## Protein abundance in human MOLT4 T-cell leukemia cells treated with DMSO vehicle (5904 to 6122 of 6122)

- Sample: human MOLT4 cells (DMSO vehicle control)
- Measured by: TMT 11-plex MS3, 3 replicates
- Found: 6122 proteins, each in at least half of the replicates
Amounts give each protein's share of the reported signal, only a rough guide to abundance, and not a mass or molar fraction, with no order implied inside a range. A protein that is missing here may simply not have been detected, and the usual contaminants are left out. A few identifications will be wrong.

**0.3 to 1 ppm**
- ACAD10 [Q6JQN1]
- ACD [Q96AP0]
- ADARB1 [P78563]
- ADAT2 [Q7Z6V5]
- AJUBA [Q96IF1]
- ANTXR1 [Q9H6X2]
- APOBR [Q0VD83]
- ARHGAP32/ARHGAP33 [A7KAX9]
- ARMCX5 [Q6P1M9]
- ATP11A [P98196]
- BCL9 [O00512]
- BIRC2 [Q13490]
- BLTP2 [Q14667]
- BRPF3 [Q9ULD4]
- C1orf198 [Q9H425]
- CCND3 [P30281]
- CCNT2 [O60583]
- CDC42BPA [Q5VT25]
- CENPK [Q9BS16]
- CHPF2 [Q9P2E5]
- COL1A2 [P08123]
- CSNK1D [P48730]
- CUL9 [Q8IWT3]
- CYB5R4 [Q7L1T6]
- DAG1 [Q14118]
- DHX58 [Q96C10]
- DUSP23 [Q9BVJ7]
- ECD [O95905]
- ERCC6 [Q03468]
- EXD2 [Q9NVH0]
- EXTL2 [Q9UBQ6]
- EXTL3 [O43909]
- FAM171A2 [A8MVW0]
- FAM177A1 [Q8N128]
- FANCA [O15360]
- FASTKD1 [Q53R41]
- FNDC3A [Q9Y2H6]
- GATAD1 [Q8WUU5]
- GEMIN7 [Q9H840]
- GFER [P55789]
- GPRASP1 [Q5JY77]
- GRAMD1A [Q96CP6]
- GSDME [O60443]
- GTPBP2 [Q9BX10]
- GXYLT1 [Q4G148]
- HEMK2 [Q9Y5N5]
- HPS1 [Q92902]
- HSPB1 [P04792]
- HSPBAP1 [Q96EW2]
- HVCN1 [Q96D96]
- ITFG2 [Q969R8]
- JADE2 [Q9NQC1]
- KCTD10 [Q9H3F6]
- KCTD5 [Q9NXV2]
- KIAA1586 [Q9HCI6]
- KLRG2 [A4D1S0]
- KMT2B [Q9UMN6]
- MLLT6 [P55198]
- MRPL32 [Q9BYC8]
- MSMO1 [Q15800]
- MTUS1 [Q9ULD2]
- NAAA [Q02083]
- NBR1 [Q14596]
- NRBF2 [Q96F24]
- OCC1 [Q8TAD7]
- PANX1 [Q96RD7]
- PDK2 [Q15119]
- PHLDB3 [Q6NSJ2]
- PIAS1 [O75925]
- PMM1 [Q92871]
- PPCDC [Q96CD2]
- PRKCE [Q02156]
- PRR14L [Q5THK1]
- RASAL1 [O95294]
- RGS3 [P49796]
- RNF170 [Q96K19]
- RNF34 [Q969K3]
- RPS6KA5 [O75582]
- SAMTOR [Q1RMZ1]
- SCAP [Q12770]
- SEC61G [P60059]
- SECISBP2 [Q96T21]
- SH3PXD2A [Q5TCZ1]
- SLX4 [Q8IY92]
- SNAPC3 [Q92966]
- SNX16 [P57768]
- SPATA13 [Q96N96]
- SQSTM1 [Q13501]
- STIM2 [Q9P246]
- SZT2 [Q5T011]
- TCEA2 [Q15560]
- TERF1 [P54274]
- TINF2 [Q9BSI4]
- TMOD2 [Q9NZR1]
- TRAF5 [O00463]
- TRIM16 [O95361]
- TUBA4A [P68366]
- TWSG1 [Q9GZX9]
- TXNDC15 [Q96J42]
- UPF3A [Q9H1J1]
- UVSSA [Q2YD98]
- YDJC [A8MPS7]
- ZBED3 [Q96IU2]
- ZBTB40 [Q9NUA8]
- ZFYVE27 [Q5T4F4]
- ZNF324/ZNF324B [O75467]
- ZNF407 [Q9C0G0]
- ZNF567 [Q8N184]
- ZNF777 [Q9ULD5]
- ZNHIT3 [Q15649]
- ZSCAN18 [Q8TBC5]

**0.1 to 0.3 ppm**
- ACTR3B [Q9P1U1]
- ARHGAP21 [Q5T5U3]
- B4GALT1 [P15291]
- BICRA [Q9NZM4]
- BORCS8 [Q96FH0]
- CAMKMT [Q7Z624]
- CCDC69 [A6NI79]
- CENPT [Q96BT3]
- CEP152 [O94986]
- CEP95 [Q96GE4]
- CLASRP [Q8N2M8]
- CNTROB [Q8N137]
- CRAMP1 [Q96RY5]
- CYBRD1 [Q53TN4]
- DCAF15 [Q66K64]
- DDX59 [Q5T1V6]
- EMC9 [Q9Y3B6]
- EPB41L5 [Q9HCM4]
- ETV3 [P41162]
- EVI5L [Q96CN4]
- FBXO21 [O94952]
- FBXW4 [A0A5F9UQ55]
- FBXW9 [Q5XUX1]
- FOXP4 [Q8IVH2]
- GDPGP1 [Q6ZNW5]
- GIMAP2 [Q9UG22]
- GTPBP3 [Q969Y2]
- GYG1 [P46976]
- HDDC3 [Q8N4P3]
- KAT5 [Q92993]
- KRBA1 [A5PL33]
- MAGEB1 [P43366]
- MAGI3 [Q5TCQ9]
- MEGF9 [Q9H1U4]
- MFSD6 [Q6ZSS7]
- MFSD8 [Q8NHS3]
- MMP24OS [A0A0U1RRL7]
- MPLKIP [Q8TAP9]
- MTHFSD [Q2M296]
- MTMR4 [Q9NYA4]
- NAB1 [Q13506]
- PBX2 [P40425]
- PHF23 [Q9BUL5]
- PKD2 [Q13563]
- POFUT2 [Q9Y2G5]
- PPIP5K1 [Q6PFW1]
- PPM1H [Q9ULR3]
- PRDM15 [P57071]
- RALGPS2/RALGPS1 [Q86X27]
- RBM48 [Q5RL73]
- RNF138 [Q8WVD3]
- RSAD1 [Q9HA92]
- SFMBT1 [Q9UHJ3]
- SIPA1 [Q96FS4]
- SLC25A46 [Q96AG3]
- SLC6A6 [P31641]
- SNRK [Q9NRH2]
- SNX29P2 [Q8IUI4]
- SNX4 [O95219]
- STAT2 [P52630]
- STIL [Q15468]
- SUPT3H [O75486]
- TAF1C [Q15572]
- TGFBRAP1 [Q8WUH2]
- TMEM222 [Q9H0R3]
- TOM1L2 [Q6ZVM7]
- TSEN2 [Q8NCE0]
- TTC3 [P53804]
- UBE2E3 [Q969T4]
- VPS13B [Q7Z7G8]
- WDR13 [Q9H1Z4]
- WFS1 [O76024]
- ZBED1 [O96006]
- ZBTB48 [P10074]
- ZFAND2B [Q8WV99]
- ZFYVE26 [Q68DK2]
- ZGRF1 [Q86YA3]
- ZNF593 [O00488]
- ZNF629 [Q9UEG4]

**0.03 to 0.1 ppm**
- ACOT8 [O14734]
- ATXN7 [O15265]
- BICD1 [Q96G01]
- CNN2 [Q99439]
- DAAM1 [Q9Y4D1]
- DTNB/DTNA [O60941]
- ENGASE [Q8NFI3]
- HLCS [P50747]
- KANSL2 [Q9H9L4]
- KIF7 [Q2M1P5]
- MEAK7 [Q6P9B6]
- METTL8 [Q9H825]
- OPA3 [Q9H6K4]
- PRNP [P04156]
- PTPDC1 [A2A3K4]
- QPCTL [Q9NXS2]
- RLIM [Q9NVW2]
- TBC1D20 [Q96BZ9]
- TGIF2 [Q9GZN2]
- TNRC18 [O15417]
- TRIM46 [Q7Z4K8]
- TRIT1 [Q9H3H1]
- TRMU [O75648]
- ZNF267 [Q14586]
- ZNF865 [P0CJ78]

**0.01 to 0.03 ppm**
- KMT2D [O14686]
- PALB2 [Q86YC2]
- PDZD8 [Q8NEN9]
- VANGL1 [Q8TAA9]